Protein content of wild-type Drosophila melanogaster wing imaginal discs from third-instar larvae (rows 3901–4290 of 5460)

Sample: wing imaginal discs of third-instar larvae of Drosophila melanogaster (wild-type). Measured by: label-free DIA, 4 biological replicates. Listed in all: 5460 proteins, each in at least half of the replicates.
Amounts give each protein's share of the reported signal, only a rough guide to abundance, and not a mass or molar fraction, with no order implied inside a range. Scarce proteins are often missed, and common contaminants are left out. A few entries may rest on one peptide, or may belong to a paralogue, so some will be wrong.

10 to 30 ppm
symbol,accession,protein_name
ab/br,Q24174,Protein abrupt
Acer,Q9VLJ6,Angiotensin-converting enzyme-related protein
Adar,Q9NII1,Double-stranded RNA-specific editase Adar
Adgf-D,Q9VFS1,adenosine deaminase
Ae2,Q9VT48,Anion exchange protein
Ak6,Q7JYV7,Adenylate kinase isoenzyme 6 homolog
Alg10,Q8T8L8,"Dol-P-Glc:Glc(2)Man(9)GlcNAc(2)-PP-Dol alpha-1,2-glucosyltransferase"
ana2,Q9XZ31,"Anastral spindle 2, isoform A"
ana3,A1Z8X3,Protein rotatin homolog
anon-WO0118547.245,Q29R10,LD24322p
anon2A5,Q9VES8,RE28913p
ASPP,Q86BG1,"Ankyrin-repeat, SH3-domain, and Proline-rich-region containing protein, isoform B"
Atg3,Q9VVS6,Ubiquitin-like-conjugating enzyme ATG3
ATPsynC,Q6NN09,ATPase protein 9
Axn,Q9V407,Axin
b,Q9VYX2,
Baldspot,Q9VV87,Very long chain fatty acid elongase 6
BEST:LD29228,Q9VB07,LD29228p
BEST:LD39762,Q9W4D1,LD41638p
Bhmt,Q9VJ31,Betaine-homocysteine S-methyltransferase
blot,Q8IQQ7,"Bloated tubules, isoform B"
BNIP3,Q9VPD6,"BNIP3, isoform A"
Cad99C,Q9VAF5,Cadherin-99C
Catsup,Q9V3A4,Protein catecholamines up
Cbl,Q9VSK2,E3 ubiquitin-protein ligase CBL
Cdk8,Q9VT57,Cyclin-dependent kinase 8
cdm,Q9VEC5,Importin-13
Cep97,Q9VQV7,"Centrosomal protein 97kDa, isoform B"
cg10466,Q9VIS0,"RNA-binding motif protein, X-linked 2"
CG11017,Q9VIM1,"Uncharacterized protein, isoform F"
CG12375,Q9VLS9,Beta-lactamase-like protein 2 homolog
CG12432,M9PHU0,"Uncharacterized protein, isoform C"
CG1295,M9MRV7,"Uncharacterized protein, isoform C"
CG14043,Q9VMX1,KIF-binding protein
CG15197,Q9VZ05,LP13185p
CG1523,Q9VAT2,DDB1- and CUL4-associated factor 10 homolog
CG15743,Q9VYF2,Putative inositol monophosphatase 3
CG16790,Q9VHB3,U6 snRNA phosphodiesterase 1
CG18419,Q7KTG6,Phospholipid-transporting ATPase
CG30474,Q7K2K2,FI04612p
cg3225,Q9VR29,RNA helicase
CG32281,Q8IRE4,tRNA (guanine(37)-N(1))-methyltransferase
CG33172,Q86B53,tRNA (34-2'-O)-methyltransferase regulator WDR6
CG3558,Q9VQK0,FHIP family protein CG3558
CG42506,M9PF59,"Uncharacterized protein, isoform B"
Cg4707,Q9W137,LD29879p
CG5235,Q9VUY0,MOXD1 homolog 1
CG5815,Q8IMP6,Protein SPT2 homolog
CG5822,M9PCM2,"Uncharacterized protein, isoform B"
CG5969,Q9VPE4,Vacuolar ATPase assembly integral membrane protein VMA21 homolog
CG5995,Q9I7H8,LD37276p
CG6537,Q8IP73,DET1- and DDB1-associated protein 1
CG6911,Q9W4F9,IP01388p
CG6915,Q9VSK6,"Uncharacterized protein, isoform C"
CG6951,Q9VWA2,Probable deoxycytidylate deaminase
CG7083,Q9VSH9,PHAF1 protein CG7083
CG7194,Q9VSH0,Cyclic GMP-AMP synthase-like protein
CG7477,Q9VEG8,RE59232p
CG8135,Q8MRQ4,LMBR1 domain-containing protein 2 homolog
CG8475,Q9VLS1,Probable phosphorylase b kinase regulatory subunit beta
chm,Q9VM15,histone acetyltransferase
Cht7,Q9VZV2,Chitinase 7
cic,Q9U1H0,Putative transcription factor capicua
ckn,Q7JQG5,"Caskin, isoform B"
Claspin,Q8IRB5,Claspin
cliff,Q1LZ24,Madf and zinc finger protein 1
Coop,Q7JUZ9,"Corepressor of pangolin, isoform A"
cos,O16844,Kinesin-like protein costa
Cp110,Q2PDW6,"Centriolar coiled coil protein 110kDa, isoform B"
crim,Q9VTM6,UPAR/Ly6 domain-containing protein crim
CT10168,Q9VR44,GH05102p
CT42388,Q9VQI2,LD08641p
CT7856,Q9V4B8,RE68558p
Cyp28a5,Q9V419,Probable cytochrome P450 28a5
Cyp40,Q9VT21,"Cyclophilin 40, isoform A"
D2hgdh,Q7K511,"D-2-hydroxyglutarate dehydrogenase, mitochondrial"
Dab,P98081,Protein disabled
Dark,Q7KLI1,Apoptosome protein Dark
Der-1,Q9VQ57,Derlin-1
Dhdds,Q9W3M6,Alkyl transferase
dikar,M9PEI6,"Dikar, isoform F"
dind,E2QCZ3,Diamond
Dmel\CG10184,Q9VCK6,LD34157p
Dmel\CG10274,A8JNL9,Uncharacterized protein
Dmel\CG10353,Q76NS2,Anoctamin
Dmel\CG1103,Q960K3,LD47387p
Dmel\CG11122,Q9VZ30,C2H2-type domain-containing protein
Dmel\CG11257,A1ZBK6,cytochrome-b5 reductase
Dmel\CG11360,Q9V4F3,LD09246p1
Dmel\CG11655,Q9VXV4,RH04535p
Dmel\CG11737,Q9VHQ5,RE12402p
Dmel\CG11986,Q9VHI3,Abasic site processing protein HMCES
Dmel\CG12877,Q2PDP6,FI18136p1
Dmel\CG13040,Q9VV32,MIP30038p
Dmel\CG13151,A1Z917,PiggyBac transposable element-derived protein domain-containing protein
Dmel\CG13323,Q4V4H7,Salivary secreted peptide
Dmel\CG13605,Q9VCD3,LP20373p
Dmel\CG13667,Q9VSJ5,NADPH-dependent diflavin oxidoreductase 1
Dmel\CG13862,Q9VD34,Uncharacterized protein
Dmel\CG13871,A1ZBT3,Uncharacterized protein
Dmel\CG14174,Q9VT39,Nucleolus and neural progenitor protein-like N-terminal domain-containing protein
Dmel\CG14223,Q9VWE5,IP19862p
Dmel\CG14352,Q9VQ27,Regulatory protein zeste
Dmel\CG14646,Q9VN16,RE35255p
Dmel\CG14985,Q9VZK1,FI11682p
Dmel\CG15211,Q9VZ71,RE01453p
Dmel\CG15432,Q9VQZ5,GEO11163p1
Dmel\CG15443,Q9VR04,RH51096p
Dmel\CG15561,Q9V9Z8,G-patch domain-containing protein
Dmel\CG15611,A1ZAQ4,"Uncharacterized protein, isoform A"
Dmel\CG16734,Q9VHG8,Uncharacterized protein
Dmel\CG16890,Q9V3M2,"Uncharacterized protein, isoform A"
Dmel\CG17361,Q8IR55,"Mushroom body defect, isoform H"
Dmel\CG17385,Q4V6X9,IP01247p
Dmel\CG17549,Q9VIX6,GH19142p
Dmel\CG17698,A4V2C3,calcium/calmodulin-dependent protein kinase
Dmel\CG17712,Q9Y153,BcDNA.GH03377
Dmel\CG18004,A1Z8D5,FI20187p1
Dmel\CG1806,Q9VYR3,LP03706p
Dmel\CG18135,Q86BI9,"Uncharacterized protein, isoform D"
Dmel\CG18180,Q9VT25,Peptidase S1 domain-containing protein
Dmel\CG1998,Q9VYD2,RE26969p
Dmel\CG2006,Q9VAL1,tRNA-uridine aminocarboxypropyltransferase
Dmel\CG30094,Q7JR99,RE31204p
Dmel\CG32109,Q9VU04,RE60105p
Dmel\CG3223,Q9VHX2,GH08043p
Dmel\CG32448,Q8IPS9,Small integral membrane protein 8
Dmel\CG32603,Q8IR57,RE22786p
Dmel\CG33116,Q9VIU4,FI05338p
Dmel\CG3397,Q9VGF1,GH17980p
Dmel\CG34150,Q0KI15,Complex III assembly factor LYRM7
Dmel\CG3420,Q8SYQ8,RE40412p
Dmel\CG34228,Q6IGN6,HDC05827
Dmel\CG3505,Q8SX54,CLIP domain-containing serine protease
Dmel\CG3589,Q9W106,Peroxisomal leader peptide-processing protease
Dmel\CG3862,Q9VPU0,RCC1-like domain-containing protein
Dmel\CG3894,Q9W112,Neuralized-like protein 2
Dmel\CG4115,Q9VGA3,LD12305p
Dmel\CG4282,Q8T092,LD21421p
Dmel\CG4408,Q9VCM8,Zinc carboxypeptidase A 1
Dmel\CG4617,Q9W3S4,LD46272p
Dmel\CG4752,Q9W247,FI03324p
Dmel\CG4853,A1ZAU6,FI05912p
Dmel\CG5023,Q9I7J0,GH21596p
Dmel\CG5708,Q9VL21,LD11652p
Dmel\CG5742,A0A0B4KFB5,"Uncharacterized protein, isoform C"
Dmel\CG5793,Q9VDE2,oxaloacetate tautomerase
Dmel\CG5989,Q9VSM4,GH26459p
Dmel\CG6040,Q9VE02,Serine-rich adhesin for platelets
Dmel\CG6425,Q9VBC6,LD14717p
Dmel\CG6511,Q9VSP0,IP13783p
Dmel\CG6984,Q7K1C3,"Enoyl-CoA hydratase domain-containing protein 3, mitochondrial"
Dmel\CG7029,Q86B80,"Uncharacterized protein, isoform A"
Dmel\CG7049,Q9W0U6,Sulfatase-modifying factor enzyme domain-containing protein
Dmel\CG7453,Q9VWL3,Uncharacterized protein
Dmel\CG7488,Q9VG07,"GTPase Era, mitochondrial"
Dmel\CG7800,Q9VHV3,FI02011p
Dmel\CG7824,Q9VAF3,"Uncharacterized protein, isoform A"
Dmel\CG8043,Q9VHN4,GH14121p
Dmel\CG8461,Q9VFJ1,rRNA biogenesis protein RRP36
Dmel\CG9372,Q9VW19,Phenoloxidase-activating factor 2
Dmel\CG9641,Q9VQJ6,LD20423p
Dmel\CG9727,A0A0B4KGM5,"Uncharacterized protein, isoform B"
Dmel\CG9986,Q9VAU6,LD27564p
dmt,Q9VH89,Protein dalmatian
Dmtn,E1JJ71,"Dementin, isoform H"
Dna2,Q8IRL9,DNA replication ATP-dependent helicase/nuclease
dnt,Q9V422,Tyrosine-protein kinase Dnt
dos,Q9VZZ9,Protein daughter of sevenless
Dpck,Q9VI57,Dephospho-CoA kinase
Dph1,Q9VTM2,2-(3-amino-3-carboxypropyl)histidine synthase subunit 1
Drip,Q9V5Z7,Aquaporin
DSCR3,Q9VPC3,Vacuolar protein sorting-associated protein 26C
Dus4,Q9VJ06,LD05576p
dve,Q9W268,"Defective proventriculus, isoform A"
dwg,Q9W4V9,Deformed wings
E2f1,Q27368,Transcription factor E2f1
Eaf,Q7JRJ1,Ell-associated factor Eaf
EG:95B7.10,Q8IRV6,FI17322p1
Ehbp1,A4UZL3,"Eps15 homology domain containing protein-binding protein 1, isoform F"
eIF4G2,Q9VCH1,"Eukaryotic translation initiation factor 4G1, isoform B"
ema,Q9VEV4,Protein CLEC16A homolog
EndoA,Q8T390,Endophilin-A
EndoG,Q7JXB9,Endonuclease
EndoGI,Q9V3V9,"Endonuclease G inhibitor, isoform A"
Es2,O44424,Splicing factor ESS-2 homolog
Ets97D,Q04688,DNA-binding protein Ets97D
fab1,O96838,Putative 1-phosphatidylinositol 3-phosphate 5-kinase
Fer1HCH,A0A0B4KI27,Ferritin
fh,Q9W385,"Frataxin homolog, mitochondrial"
FIG4,Q9VR06,FIG4 phosphoinositide 5-phosphatase
Fis1,B7YZT2,Mitochondrial fission 1 protein
Fit2,Q9VVD2,Fermitin 2
Fitm2,Q9VRJ2,Acyl-coenzyme A diphosphatase FITM2
fl(2)d,Q9Y091,Pre-mRNA-splicing regulator female-lethal(2)D
FLASH,Q7K0L8,"FLICE-associated huge protein, isoform A"
FOHSDR,Q9VDC0,GH01837p
fred,A0A023GPK8,"Friend of echinoid, isoform H"
frm,B7Z0B9,"Farmer, isoform H"
FucT6,Q9VYV5,"Alpha-(1,6)-fucosyltransferase"
fwd,A0A4D6K881,"Four wheel drive, isoform E"
fws,Q9VJD3,Conserved oligomeric Golgi complex subunit 5
G9a,M9PGH7,"G9a, isoform B"
Gcn2,A0A0B4KHX7,non-specific serine/threonine protein kinase
Gmap,A0A4D6K5M0,"Golgi microtubule-associated protein, isoform D"
GPHR,Q3ZAN1,Golgi pH regulator
gpp,Q8INR6,"Histone-lysine N-methyltransferase, H3 lysine-79 specific"
Grx3,Q9VJZ6,LD40224p
Gs1,P20477,"Glutamine synthetase 1, mitochondrial"
Gs2,P20478,Glutamine synthetase 2 cytoplasmic
hd,Q9VNA8,Protein downstream neighbor of son homolog
Hel89B,Q9VF02,"Helicase 89B, isoform B"
Hexo2,Q9W3C4,beta-N-acetylhexosaminidase
HINT1,Q8STA5,"Histidine triad nucleotide binding protein 1, isoform A"
Hip1,Q8MQJ8,Huntingtin interacting protein 1
Hip14,Q9VUW9,Palmitoyltransferase Hip14
hlk,E1JGY6,"Lethal (2) 01289, isoform F"
Hmgcl,Q9VM58,hydroxymethylglutaryl-CoA lyase
Hmt4-20,Q9W5E0,Histone-lysine N-methyltransferase Suv4-20
Hn,P17276,Protein henna
hppy,A1ZBH7,"Happyhour, isoform A"
i7,Q9W4E8,"Uncharacterized protein, isoform C"
Icmt,Q9VU37,Protein-S-isoprenylcysteine O-methyltransferase
Idgf5/Idgf4,Q8T0R7,Chitinase-like protein Idgf5
IKKepsilon,Q9V3Y8,FI05319p
Iml1,Q9W0E3,GATOR complex protein Iml1
ImpL2,Q09024,Neural/ectodermal development factor IMP-L2
IntS10,Q9VZM7,Integrator complex subunit 10
IntS8,A1ZAK1,Integrator complex subunit 8
IPIP,Q9VMI6,"Inositol phosphatase interacting protein, isoform A"
Itpr,P29993,"Inositol 1,4,5-trisphosphate receptor"
Jheh1,Q7JRC3,Epoxide hydrolase
jub,Q9VY77,LIM domain-containing protein jub
jumu,Q9XTP7,DOMINA protein
Kat60,A0A0B4KFL3,Katanin p60 ATPase-containing subunit A1
Kcmf1,Q95RX5,E3 ubiquitin-protein ligase Kcmf1
key,Q9GYV5,NF-kappa-B essential modulator
Kif3C,Q9V4A1,Kinesin-like protein
Kr-h1,P08155,Krueppel homolog 1
kune,A1Z6H0,Kune-kune
l(3)05822,Q9VE96,LD44138p
Lhr,Q95RV3,LD09786p
LIMK1,Q8IR79,LIM domain kinase 1
Lipt1,Q8SX78,LD05679p
Lipt2,Q9VN27,"Putative lipoyltransferase 2, mitochondrial"
loco,Q9VCX1,Regulator of G-protein signaling loco
loj,Q9VRU2,LD30746p
Lsd-1,Q9VCI3,Lipid storage droplets surface-binding protein 1
ltl,Q9VS84,FI03225p
Mcm10,Q9VIE6,Protein MCM10 homolog
mdlc,Q9VDP8,CG4973 protein
MED25,Q9VDR1,Mediator of RNA polymerase II transcription subunit 25
MED8,A1ZBT5,Mediator of RNA polymerase II transcription subunit 8
mei-41,Q9VXG8,Serine/threonine-protein kinase ATR
Membrin,Q9VRL2,Probable Golgi SNAP receptor complex member 2
Mettl2,Q86BS6,tRNA N(3)-methylcytidine methyltransferase Mettl2
Mettl5,Q8MSW4,rRNA N(6)-adenosine-methyltransferase Mettl5
mh,Q9VXU6,Protein with SprT-like domain at the N terminus
MICU3,A0A0B4KHF1,"Mitochondrial calcium uptake 3, isoform D"
Miro,Q8IMX7,Mitochondrial Rho GTPase
mnd,Q9Y1A7,LD25378p
Mnt,M9NGP0,"Mnt, isoform I"
mr,Q9W1E5,Anaphase-promoting complex subunit 2
mRpS6,Q9VZD5,Small ribosomal subunit protein bS6m
mt:ND5,P18932,NADH-ubiquinone oxidoreductase chain 5
Mthfs,Q8MLS1,5-formyltetrahydrofolate cyclo-ligase
mthl9,Q9W0R6,Probable G-protein coupled receptor Mth-like 9
muskelin,Q0E9A5,FI21269p1
Myd88,Q7K105,LD20892p
myo,Q9V4F4,LD29161p
Naa30A,Q95RC0,N-alpha-acetyltransferase 30A
Naglu,Q9VLL5,Alpha-N-acetylglucosaminidase
ND-B14,Q7JZK1,NADH dehydrogenase [ubiquinone] 1 alpha subcomplex subunit 6
ND-PDSW,Q9VQR2,NADH dehydrogenase [ubiquinone] 1 beta subcomplex subunit 10
NdufAF1,Q9VAI1,"Complex I intermediate-associated protein 30, mitochondrial"
NELF-B,Q9Y113,Negative elongation factor B
NEST:bs33f03,Q9VI70,GPN-loop GTPase 3
Nf-YC,Q9W3V9,Nuclear factor Y-box C
Nf1,Q9VBJ2,"Neurofibromin 1, isoform B"
NFAT,A8JUV3,"NFAT nuclear factor, isoform B"
NM_140022.1,Q9VSS9,HECT-type E3 ubiquitin transferase
nompB,Q7KRS6,"No mechanoreceptor potential B, isoform D"
Nprl2,Q9VXA0,GATOR complex protein NPRL2
NP_649372,Q9VNX0,"Uncharacterized protein, isoform A"
Nse1,Q9VMA0,Non-structural maintenance of chromosomes element 1 homolog
Nse4,Q9VKV4,Non-structural maintenance of chromosomes element 4
Nufip,Q9VVS5,Nufip
Obp99c,Q9VAI9,GEO07291p1
Obsc,A8DYP0,Protein Obscurin
orion,Q9W3M4,LD24308p
otk2,Q7JXW8,Off-track2
p53,Q8IMZ4,p53 protein long form variant 1
Pat1,Q9W3Y7,GH10889p
Pcl,Q24459,Polycomb protein Pcl
Pex11c,A0A0B4K701,"Peroxin 11c, isoform B"
Pfdn5,Q9VCZ8,Probable prefoldin subunit 5
PGAP5,Q9VLR9,Metallophosphoesterase 1 homolog
Phf5a,Q9VMC8,PHD finger-like domain-containing protein 5A
Phf7,Q9W5W9,LD43541p
Phk-3,Q9W0X2,GEO07322p1
PhLP1,Q9VUR7,Phosducin-like protein 1
Phs,Q9VUS0,FI01202p
pigs,Q9W3Y4,GAS2-like protein pickled eggs
pio,Q8IRK0,GH04558p
Pits,B7Z143,"Protein interacting with Ttk69 and Sin3A, isoform D"
Plc21C,P25455,"1-phosphatidylinositol 4,5-bisphosphate phosphodiesterase classes I and II"
plx,E1JJ52,FI17814p1
pnr,P52168,GATA-binding factor A
PolG1,Q27607,"DNA polymerase subunit gamma-1, mitochondrial"
prg,Q9VLK8,Zinc finger protein piragua
ProRS-m,Q9VZY9,proline--tRNA ligase
Ptpmeg,Q9W0R3,Tyrosine-protein phosphatase
Pxn,Q9VZZ4,Peroxidasin
pyd3,Q9VI04,Beta-alanine synthase
Q9VA71,Q9VA71,FI19924p1
Rad60,Q9VCP1,DNA repair protein Rad60
rdo,X2J6K6,"Reduced ocelli, isoform B"
REPTOR-BP,Q9VL14,REPTOR-binding partner
Rgp1,A0A0C4DHA5,"Uncharacterized protein, isoform D"
rho-7,A1Z8R8,"Presenilins-associated rhomboid-like protein, mitochondrial"
RhoL,Q24192,Ras-like GTP-binding protein RhoL
RhoU,Q0KHU4,"RhoU, isoform B"
ringer,Q9VV43,Tubulin polymerization-promoting protein homolog
RluA-2,Q9VKU8,Pseudouridylate synthase RPUSD2
RpL34a,Q9VBH8,60S ribosomal protein L34
Rpp20,Q2MGL3,Ribonuclease P protein subunit p20
rst,Q08180,Irregular chiasm C-roughest protein
S6kII,Q9VR61,non-specific serine/threonine protein kinase
salm,P39770,Homeotic protein spalt-major
salr,Q9VKH3,FI23031p1
Samtor,Q9W138,S-adenosylmethionine sensor upstream of mTORC1
Sarm,Q6IDD9,NAD(+) hydrolase sarm1
sav,Q9VCR6,Scaffold protein salvador
SecS,Q9VNE3,O-phosphoseryl-tRNA(Sec) selenium transferase
Sema5c,Q9VTT0,Semaphorin 5c
Ser,P18168,Protein serrate
Set2,Q9VYD1,Histone-lysine N-methyltransferase Set2
Set8,Q9VFK6,Histone-lysine N-methyltransferase Set8
shams,Q9VBY3,"UDP-D-xylose:beta-D-glucoside alpha-1,3-D-xylosyltransferase"
Sil1,Q9VBV5,Nucleotide exchange factor Sil1
Sin1,Q9V719,Stress-activated map kinase-interacting protein 1
Sirt6,Q9VH08,NAD-dependent protein deacetylase Sirt6
SKIP,A0A0B4KHV7,"Shal K[+] channel interacting protein, isoform I"
SkpA,O77430,GEO01111p1
sli,P24014,Protein slit
smal,R9PY37,"Smoke alarm, isoform D"
SMC6,Q9VCB8,Java no jive
SMSr,Q9VS60,Ceramide phosphoethanolamine synthase
Smyd4-2,Q9VTX2,RE32936p
SNF4Agamma,Q9VDD2,LD22662p
Snup,B7Z0I7,Snurportin-1
Snx17,Q9VL28,LD15323p
Sox15,P40657,Putative transcription factor SOX-15
spas,Q8I0P1,Spastin
spn-E,Q9VF26,Probable ATP-dependent RNA helicase spindle-E
Spt20,Q9VU86,SAGA complex subunit Spt20
ssp3,Q9VJ35,LD01527p
Ssu72,Q9VWE4,RNA polymerase II subunit A C-terminal domain phosphatase SSU72
Stlk,P83098,STE20-related kinase adapter protein stlk
stmA,Q8IGJ0,Protein EFR3 homolog cmp44E
Su(var)3-9/eIF2gamma,P45975,Histone-lysine N-methyltransferase Su(var)3-9
su(w[a]),P12297,Protein suppressor of white apricot
Sur-8,Q9VEK6,Leucine-rich repeat protein soc-2 homolog
Syt14,A0A0B4KF61,"Synaptotagmin 14, isoform D"
T3dh,Q9W265,"Probable hydroxyacid-oxoacid transhydrogenase, mitochondrial"
Tango14,Q9VPX8,"ditrans,polycis-polyprenyl diphosphate synthase [(2E,6E)-farnesyldiphosphate specific]"
Tap42,Q9VJZ5,LD07294p
tapas,Q0E910,"Tapas, isoform B"
Tip60,Q960X4,Histone acetyltransferase Tip60
Tmem131,Q9V7H4,Transmembrane protein 131 homolog
tmn,Q8I0D4,RE20510p
TP53INP,M9NFM7,"Diabetes and obesity regulated, isoform G"
Tpc1,Q7K0L7,Mitochondrial thiamine pyrophosphate carrier
Trc8,Q7KRW1,Protein TRC8 homolog
Trf,Q27896,TBP-related factor
tyn,Q8MS37,RE15579p
Ufc1,Q7K1Z5,Ubiquitin-fold modifier-conjugating enzyme 1
Ugt35A1,Q9VGS9,LD21102p
UQCR-14,Q9VXI6,Cytochrome b-c1 complex subunit 7
VhaAC39-1,Q9W4P5,V-type proton ATPase subunit d 1
VhaAC45,Q7JR49,V-type proton ATPase subunit S1
VhaM9.7-b,Q9VP18,V-type proton ATPase subunit
Vps13B,Q9VAD3,"Vacuolar protein sorting 13B, isoform A"
Vps39,Q9VEA2,Vacuolar protein sorting-associated protein 39 homolog
vret,Q9VCU7,Protein vreteno
waw,Q9VRH6,"Translation factor waclaw, mitochondrial"
Wdr20,Q9VBC4,WD repeat-containing protein 20 homolog
Wdr59,Q9VKK2,GATOR2 complex protein Wdr59
WDR79,Q6NL34,Telomerase Cajal body protein 1 homolog
Wnk,M9PGC5,Serine/threonine-protein kinase Wnk